# Rattus norvegicus Khdrbs2 (KH domain-containing, RNA-binding, signal transduction-associated protein 2)

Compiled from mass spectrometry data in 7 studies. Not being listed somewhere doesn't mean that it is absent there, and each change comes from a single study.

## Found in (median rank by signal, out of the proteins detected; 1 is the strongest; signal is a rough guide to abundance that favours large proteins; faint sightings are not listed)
- spinal cord  no. 3000 of 6000 (2 studies)
- hippocampus  no. 4800 of 8000 (3 studies, 3500 to 5800)
- neurointermediate lobe of pituitary  no. 5400 of 7800 (1 study)

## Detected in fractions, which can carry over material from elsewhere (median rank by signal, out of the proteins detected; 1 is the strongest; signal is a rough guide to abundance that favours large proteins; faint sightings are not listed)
- forebrain, nucleus  no. 240 of 850 (1 study)